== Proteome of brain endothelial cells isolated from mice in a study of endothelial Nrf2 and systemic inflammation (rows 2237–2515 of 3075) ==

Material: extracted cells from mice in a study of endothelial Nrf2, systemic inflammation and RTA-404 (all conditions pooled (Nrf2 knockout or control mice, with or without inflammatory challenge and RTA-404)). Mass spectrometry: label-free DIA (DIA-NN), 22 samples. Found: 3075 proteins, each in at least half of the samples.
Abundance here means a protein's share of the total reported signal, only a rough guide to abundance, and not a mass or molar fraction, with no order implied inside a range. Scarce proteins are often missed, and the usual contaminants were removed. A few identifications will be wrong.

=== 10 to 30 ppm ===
RIKEN cDNA 2200002D01 gene (2200002D01Rik)
RIKEN cDNA 2900026A02 gene (2900026A02Rik)
Monoacylglycerol lipase ABHD2 (Abhd2)
Acyl-CoA-binding domain-containing protein 5 (Acbd5)
Low molecular weight phosphotyrosine protein phosphatase (Acp1)
Malonate--CoA ligase ACSF3, mitochondrial (Acsf3)
Activin receptor type-1-like (Acvrl1)
Activity-dependent neuroprotector homeobox protein (Adnp)
ADP-ribosylhydrolase ARH1 (Adprh)
Actin filament-associated protein 1-like 2 (Afap1l2)
Acylglycerol kinase, mitochondrial (Agk)
Protein argonaute-1 (Ago1)
Aldehyde dehydrogenase 1A1 (Aldh1a1)
Alpha-1,3/1,6-mannosyltransferase ALG2 (Alg2)
Alpha-1,2-mannosyltransferase ALG9 (Alg9)
RNA demethylase ALKBH5 (Alkbh5)
Protein angel homolog 2 (Angel2)
Ankyrin repeat and SAM domain containing 1 (Anks1)
Serine/threonine-protein kinase A-Raf (Araf)
ADP-ribosylation factor GTPase-activating protein 1 (Arfgap1)
Rho GTPase-activating protein 26 (Arhgap26)
Rho guanine nucleotide exchange factor 15 (Arhgef15)
Argininosuccinate lyase (Asl)
Branched-chain alpha-ketoacid dehydrogenase kinase (Bckdk)
Mitochondrial chaperone BCS1 (Bcs1l)
Bridging integrator 2 (Bin2)
BMP-2-inducible protein kinase (Bmp2k)
BSD domain-containing protein 1 (Bsdc1)
Calcium/calmodulin-dependent protein kinase type II subunit gamma (Camk2g)
Peripheral plasma membrane protein CASK (Cask)
Coiled-coil domain-containing protein 124 (Ccdc124)
Cell surface hyaluronidase (Cemip2)
Centrosomal protein of 135 kDa (Cep135)
Craniofacial development protein 1 (Cfdp1)
Complement factor H (Cfh)
CGG triplet repeat-binding protein 1 (Cggbp1)
Anamorsin (Ciapin1)
CLIP associating protein 1 (Clasp1)
CCHC-type zinc finger nucleic acid binding protein (Cnbp)
Bifunctional coenzyme A synthase (Coasy)
Conserved oligomeric Golgi complex subunit 5 (Cog5)
Conserved oligomeric Golgi complex subunit 6 (Cog6)
COP9 signalosome complex subunit 5 (Cops5)
Carboxypeptidase D (Cpd)
Copine-2 (Cpne2)
Beta-gamma crystallin domain containing 3 (Crybg3)
C-terminal-binding protein 1 (Ctbp1)
Beta-catenin-like protein 1 (Ctnnbl1)
Cytochrome P450 CYP2J9 (Cyp2j9)
Disheveled-associated activator of morphogenesis 1 (Daam1)
Dolichyl-diphosphooligosaccharide--protein glycosyltransferase subunit DAD1 (Dad1)
Death-associated protein kinase 3 (Dapk3)
ATP-dependent RNA helicase DDX3Y (Ddx3y)
DENN domain-containing protein 4C (Dennd4c)
Diacylglycerol kinase epsilon (Dgke)
Disco-interacting protein 2 homolog A (Dip2a)
DnaJ homolog subfamily B member 1 (Dnajb1)
DnaJ homolog subfamily C member 1 (Dnajc1)
Dedicator of cytokinesis protein 4 (Dock4)
Desmoplakin (Dsp)
Enhancer of mRNA-decapping protein 3 (Edc3)
EH domain binding protein 1-like 1 (Ehbp1l1)
Eukaryotic translation initiation factor 2A (Eif2a)
Eukaryotic translation initiation factor 4 gamma 3 (Eif4g3)
Eukaryotic translation initiation factor 5B (Eif5b)
ER membrane protein complex subunit 8 (Emc8)
Echinoderm microtubule-associated protein-like 4 (Eml4)
DNA repair endonuclease XPF (Ercc4)
Ethanolamine-phosphate phospho-lyase (Etnppl)
Exocyst complex component 3 (Exoc3)
Exosome complex component 10 (Exosc10)
Exosome complex component MTR3 (Exosc6)
Exostosin-like 3 (Extl3)
Coagulation factor XIII A chain (F13a1)
Protein FAM210A (Fam210a)
Protein FAM234A (Fam234a)
Protein FAM32A (Fam32a)
FERM, ARHGEF and pleckstrin domain-containing protein 1 (Farp1)
Fermitin family homolog 3 (Fermt3)
FHF complex subunit HOOK interacting protein 2A (Fhip2a)
Four and a half LIM domains protein 1 (Fhl1)
Protein farnesyltransferase/geranylgeranyltransferase type-1 subunit alpha (Fnta)
Forkhead box protein P1 (Foxp1)
Far upstream element (FUSE) binding protein 3 (Fubp3)
GA-binding protein subunit beta-1 (Gabpb1)
N-acetylgalactosamine kinase (Galk2)
Trifunctional purine biosynthetic protein adenosine-3 (Gart)
Transcriptional repressor p66-beta (Gatad2b)
Glutamate--cysteine ligase regulatory subunit (Gclm)
Glycerophosphodiester phosphodiesterase 1 (Gde1)
Glial fibrillary acidic protein (Gfap)
GTPase IMAP family member 5 (Gimap5)
Mannose-1-phosphate guanylyltransferase catalytic subunit beta (Gmppb)
Guanine nucleotide-binding protein-like 1 (Gnl1)
G patch domain-containing protein 8 (Gpatch8)
Growth factor receptor-bound protein 10 (Grb10)
Glutathione S-transferase Mu 2 (Gstm2)
General transcription factor 3C polypeptide 4 (Gtf3c4)
Glycogenin-1 (Gyg1)
H1 histone family, member X (H1f10)
Histidine--tRNA ligase, mitochondrial (Hars2)
E3 ubiquitin-protein ligase HECTD1 (Hectd1)
Hepatic and glial cell adhesion molecule (Hepacam)
High mobility group protein B3 (Hmgb3)
High mobility group nucleosome-binding domain-containing protein 3 (Hmgn3)
Heat shock protein 105 kDa (Hsph1)
Isoleucine--tRNA ligase, cytoplasmic (Iars1)
Intercellular adhesion molecule 2 (Icam2)
Interferon-induced 35 kDa protein homolog (Ifi35)
Immunoglobulin heavy constant mu (Ighm)
Inositol monophosphatase 1 (Impa1)
IQ motif and Sec7 domain 1 (Iqsec1)
Interferon regulatory factor 2-binding protein 1 (Irf2bp1)
Interferon-stimulated gene 20 kDa protein (Isg20)
Integrin alpha-3 (Itga3)
Integrin alpha-V (Itgav)
Tyrosine-protein kinase JAK1 (Jak1)
Junctional adhesion molecule B (Jam2)
Kinesin-like protein KIF1B (Kif1b)
Kinesin-like protein KIF2A (Kif2a)
Glutathione S-transferase LANCL1 (Lancl1)
La-related protein 7 (Larp7)
Lysocardiolipin acyltransferase 1 (Lclat1)
Galectin-1 (Lgals1)
Leucyl-cystinyl aminopeptidase (Lnpep)
Prolow-density lipoprotein receptor-related protein 1 (Lrp1)
Cell growth-regulating nucleolar protein (Lyar)
Acyl-protein thioesterase 2 (Lypla2)
Mitotic spindle assembly checkpoint protein MAD1 (Mad1l1)
Alpha-mannosidase 2C1 (Man2c1)
Microtubule-associated protein 1 light chain 3 alpha (Map1lc3a/Map1lc3b)
Serine/threonine-protein kinase MARK2 (Mark2)
Methionine adenosyltransferase 2 subunit beta (Mat2b)
Mitochondrial fission factor (Mff)
Lactadherin (Mfge8)
Misshapen-like kinase 1 (Mink1)
Myeloid cell nuclear differentiation antigen-like protein (Mndal)
MOB kinase activator 3A (Mob3a)
Mortality factor 4-like protein 2 (Morf4l2)
Mitochondrial pyruvate carrier 1 (Mpc1)
MAGUK p55 subfamily member 2 (Mpp2)
Methylthioribose-1-phosphate isomerase (Mri1)
Large ribosomal subunit protein uL11m (Mrpl11)
Large ribosomal subunit protein mL65 (Mrps30)
Small ribosomal subunit protein uS5m (Mrps5)
DNA mismatch repair protein Msh2 (Msh2)
Metastasis-associated protein MTA2 (Mta2)
Myc target protein 1 (Myct1)
Unconventional myosin-Ie (Myo1e)
NEDD4-binding protein 3 (N4bp3)
NAD kinase 2, mitochondrial (Nadk2)
Nuclear autoantigenic sperm protein (Nasp)
Neutral cholesterol ester hydrolase 1 (Nceh1)
Acyl carrier protein, mitochondrial (Ndufab1)
Nuclear transcription factor Y subunit gamma (Nfyc)
NHL repeat-containing protein 2 (Nhlrc2)
NHS-like protein 2 (Nhsl2)
NOP2 nucleolar protein (Nop2)
Atrial natriuretic peptide receptor 1 (Npr1)
COUP transcription factor 2 (Nr2f2)
Nuclear respiratory factor 1 (Nrf1)
Nucleoporin NUP35 (Nup35)
Nucleoporin Nup37 (Nup37)
Protein OS-9 (Os9)
Osteoclast-stimulating factor 1 (Ostf1)
RNA polymerase II-associated factor 1 homolog (Paf1)
Paladin (Pald1)
4'-phosphopantetheine phosphatase (Pank4)
Par-3 family cell polarity regulator (Pard3)
Protein mono-ADP-ribosyltransferase PARP12 (Parp12)
Pterin-4-alpha-carbinolamine dehydratase 2 (Pcbd2)
28 kDa heat- and acid-stable phosphoprotein (Pdap1)
Programmed cell death protein 4 (Pdcd4)
Sister chromatid cohesion protein PDS5 homolog A (Pds5a)
Peroxisomal membrane protein 11B (Pex11b)
Prefoldin subunit 2 (Pfdn2)
Membrane-associated progesterone receptor component 2 (Pgrmc2)
Phosphatase and actin regulator 4 (Phactr4)
PHD finger protein 14 (Phf14)
14 kDa phosphohistidine phosphatase (Phpt1)
Piezo-type mechanosensitive ion channel component 1 (Piezo1)
GPI-anchor transamidase component PIGT (Pigt)
Serine/threonine-protein kinase N1 (Pkn1)
Pleckstrin homology domain-containing family F member 2 (Plekhf2)
Perilipin-3 (Plin3)
Phosphomannomutase 2 (Pmm2)
Bifunctional polynucleotide phosphatase/kinase (Pnkp)
Polymerase delta-interacting protein 3 (Poldip3)
Serine/threonine-protein phosphatase PP1-gamma catalytic subunit (Ppp1cc)
Serine/threonine-protein phosphatase 1 regulatory subunit 10 (Ppp1r10)
Phostensin (Ppp1r18)
Nuclear inhibitor of protein phosphatase 1 (Ppp1r8)
Peroxiredoxin-4 (Prdx4)
Guanine nucleotide-exchange factor SEC12 (Preb)
26S proteasome non-ATPase regulatory subunit 14 (Psmd14)
26S proteasome non-ATPase regulatory subunit 5 (Psmd5)
Phosphatidylinositol 3,4,5-trisphosphate 3-phosphatase and dual-specificity protein phosphatase PTEN (Pten)
Receptor-type tyrosine-protein phosphatase alpha (Ptpra)
Poly(U)-binding-splicing factor PUF60 (Puf60)
Poliovirus receptor (Pvr)
Glycogen phosphorylase, muscle form (Pygm)
Pregnancy zone protein (Pzp)
Ras-related protein Rab-12 (Rab12)
Ras-related protein Rab-13 (Rab13)
Rab3 GTPase-activating protein non-catalytic subunit (Rab3gap2)
Rap1 GTPase-GDP dissociation stimulator 1 (Rap1gds1)
RAS protein activator like 2 (Rasal2)
RanBP-type and C3HC4-type zinc finger-containing protein 1 (Rbck1)
RNA-binding protein 28 (Rbm28)
RNA-binding protein 42 (Rbm42)
Ral guanine nucleotide dissociation stimulator-like 2 (Rgl2)
Regulator of G-protein signaling 12 (Rgs12)
Chaperone Ric-8A (Ric8a)
Regulator of microtubule dynamics protein 3 (Rmdn3)
RNA-binding protein with serine-rich domain 1 (Rnps1)
Ribosomal protein eL22-like 1 (Rpl22l1)
Ribosomal protein S6 kinase alpha-3 (Rps6ka3)
Ribonucleoside-diphosphate reductase large subunit (Rrm1)
RNA polymerase-associated protein RTF1 homolog (Rtf1)
Scaffold attachment factor B2 (Safb2)
SAM and SH3 domain-containing protein 1 (Sash1)
Septin-10 (Septin10)
Serine (or cysteine) peptidase inhibitor, clade A, member 3K (Serpina3k)
Actin-histidine N-methyltransferase (Setd3)
SH3 domain-binding protein 4 (Sh3bp4)
Sharpin (Sharpin)
Paired amphipathic helix protein Sin3a (Sin3a)
Solute carrier family 12 member 6 (Slc12a6)
Organic anion transporter 3 (Slc22a8)
Zinc transporter 7 (Slc30a7)
Solute carrier family 4 (anion exchanger), member 1, adaptor protein (Slc4a1ap)
SAFB-like transcription modulator (Sltm)
SWI/SNF-related matrix-associated actin-dependent regulator of chromatin subfamily D member 2 (Smarcd2)
Survival of motor neuron-related-splicing factor 30 (Smndc1)
Vacuolar-sorting protein SNF8 (Snf8)
NHP2-like protein 1 (Snu13)
Sorting nexin-1 (Snx1)
Sorting nexin (Snx18)
Sorting nexin-9 (Snx9)
Sp110 nuclear body protein (Sp110)
Transcription factor Sp3 (Sp3)
SPARC (Sparc)
Serine/arginine repetitive matrix protein 1 (Srrm1)
Serine/arginine-rich splicing factor 5 (Srsf5)
Signal transducer and transcription activator 6 (Stat6)
Striatin (Strn)
Syntaxin-18 (Stx18)
Syntaxin-binding protein 3 (Stxbp3)
Synaptojanin-1 (Synj1)
Tapasin-related protein (Tapbpl)
TBC1 domain family member 9B (Tbc1d9b)
Testis-expressed protein 264 homolog (Tex264)
Rho guanine nucleotide exchange factor TIAM1 (Tiam1)
Transmembrane p24 trafficking protein 7 (Tmed7)
Transmembrane protein 160 (Tmem160)
Transmembrane protein 43 (Tmem43)
Protein O-mannosyl-transferase TMTC3 (Tmtc3)
Target of Myb1 membrane trafficking protein (Tom1)
TP53-binding protein 1 (Tp53bp1)
Trafficking protein particle complex subunit 4 (Trappc4)
Transformation/transcription domain-associated protein (Trrap)
Translin-associated protein X (Tsnax)
Tetratricopeptide repeat protein 38 (Ttc38)
Ubiquitin-like modifier-activating enzyme 6 (Uba6)
Ubiquitin-like modifier-activating enzyme 7 (Uba7)
Ubiquitin conjugation factor E4 A (Ube4a)
E3 ubiquitin-protein ligase UBR1 (Ubr1)
Protein VAC14 homolog (Vac14)
Intermembrane lipid transfer protein VPS13C (Vps13c)
Vacuolar protein sorting-associated protein 18 homolog (Vps18)
Vesicle transport through interaction with t-SNAREs homolog 1B (Vti1b)
WASH complex subunit 2 (Washc2)
Wolframin (Wfs1)
Exportin-7 (Xpo7)
5'-3' exoribonuclease 1 (Xrn1)
Zinc finger CCCH domain-containing protein 14 (Zc3h14)
Zinc finger protein 740 (Znf740)
Zinc finger protein 771 (Znf771)
Centromere/kinetochore protein zw10 homolog (Zw10)